Title: Rattus norvegicus Exocyst complex component 8 (Exoc8)

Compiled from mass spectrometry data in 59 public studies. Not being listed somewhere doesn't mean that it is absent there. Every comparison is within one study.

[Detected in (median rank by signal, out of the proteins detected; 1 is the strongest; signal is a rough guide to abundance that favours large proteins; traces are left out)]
- lateral septum	rank 360 of 3800 (1 study)
- medial prefrontal cortex	rank 820 of 4500 (1 study)
- neurointermediate lobe of pituitary	rank 1300 of 7400 (2 studies, 1200 to 1400)
- cerebellum molecular layer	rank 1100 of 5100 (1 study)
- cerebellar white matter	rank 1100 of 4900 (1 study)
- frontal cortex	rank 1400 of 5800 (2 studies, 830 to 2000)
- neocortex	rank 1100 of 3300 (1 study)
- cortical neurons	rank 1300 of 4700 (1 study)
- hippocampus	rank 1300 of 4400 (9 studies, middle half 1000 to 1600)
- NR8383 macrophages	rank 780 of 1300 (1 study)
- spinal cord	rank 1700 of 5500 (4 studies, 690 to 2900)
- INS-1 832/13 cells	rank 1300 of 3200 (1 study)
- INS-1 cells	rank 1700 of 5000 (1 study)
- prostate	rank 1500 of 3900 (1 study)
- PC12 cells	rank 1500 of 3600 (3 studies, 1100 to 2000)
- Sertoli cells	rank 1700 of 4400 (1 study)
- kidney	rank 1900 of 5100 (5 studies, 1700 to 2900)
- nucleus accumbens	rank 2200 of 5900 (2 studies, 1200 to 3100)
- cultured neuronal cells	rank 2200 of 6300 (1 study)
- brain	rank 1700 of 3300 (8 studies, middle half 1600 to 1900)
- cardiomyocytes	rank 2200 of 5500 (1 study)
- medial amygdala	rank 2000 of 4500 (1 study)
- NR8383 cells	rank 2300 of 6000 (1 study)
- trigeminal ganglion	rank 2100 of 4800 (1 study)
- kidney tubules	rank 2400 of 5900 (1 study)
- heart	rank 2300 of 5400 (4 studies, 1400 to 3300)
- lung	rank 2300 of 5100 (3 studies, 1800 to 2800)
- glomerulus	rank 2600 of 6200 (1 study)
- heart left ventricle	rank 2000 of 3300 (1 study)
- primitive heart tube	rank 3000 of 7100 (1 study)
- INS-1E cells	rank 3600 of 10000 (1 study)
- cerebral cortex	rank 2300 of 3900 (1 study)
- spermatocytes	rank 2500 of 4300 (1 study)
- right atrium	rank 3000 of 5700 (1 study)
- heart primordium	rank 3400 of 7200 (1 study)
- testis	rank 2600 of 4200 (2 studies, 1900 to 3300)
- left ventricle	rank 3000 of 5400 (1 study)
- spermatids	rank 2700 of 4200 (1 study)
- liver	rank 3200 of 5900 (2 studies, 2600 to 3900)
- left atrium	rank 3300 of 5600 (1 study)
- right ventricle	rank 3300 of 5300 (1 study)
- bone marrow mesenchymal stromal cells	rank 4100 of 7300 (1 study)

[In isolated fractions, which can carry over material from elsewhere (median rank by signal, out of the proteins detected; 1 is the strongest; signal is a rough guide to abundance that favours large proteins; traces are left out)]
- frontal cortex, synaptosomes	rank 800 of 6700 (1 study)
- cultured neurons, membranes	rank 680 of 2300 (1 study)
- INS-1E cells, cytoplasm	rank 1900 of 6800 (1 study)

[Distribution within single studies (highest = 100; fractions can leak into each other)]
- fractions of INS-1E cells: cytoplasm 100, whole 43, membranes 14, nucleus 10

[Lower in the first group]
- lungs of neonatal rats; bronchopulmonary dysplasia model with vehicle vs sham: quantified only in Sham (n=6)

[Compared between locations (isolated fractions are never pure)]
- Rattus norvegicus INS-1E cells; cytoplasm vs total lysate: 1.8× higher (n=3)
- Rattus norvegicus INS-1E cells; membrane fraction vs total lysate: 3.6× lower (n=3)
- Rattus norvegicus INS-1E cells; nucleus vs total lysate: 4.1× lower (n=3)
- Rattus norvegicus; liver vs brain: 3.8× lower (n=8, technical repeats)
- Rattus norvegicus; testis vs kidney: 1.6× lower (n=4)

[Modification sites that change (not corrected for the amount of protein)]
- S28 phosphorylation (O54924): differentiated rat L6 myotubes; thapsigargin vs untreated: 2× higher (n=4)